# ZNF451 – Zinc finger protein 451, Gallus gallus

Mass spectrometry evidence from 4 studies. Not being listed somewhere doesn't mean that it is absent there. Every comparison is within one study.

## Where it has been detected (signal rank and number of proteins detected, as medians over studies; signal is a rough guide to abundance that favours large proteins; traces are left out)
  bursa of Fabricius (Gallus gallus with Reticuloendotheliosis virus)	#3200 of 5600 (1 study)
  DT40 cells	#3400 of 6100 (1 study)
  midbrain	#3500 of 5800 (1 study)

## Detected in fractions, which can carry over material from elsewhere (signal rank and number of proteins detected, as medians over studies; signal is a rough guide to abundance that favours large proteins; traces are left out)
  DT40 cells, chromatin	#1200 of 4200 (1 study)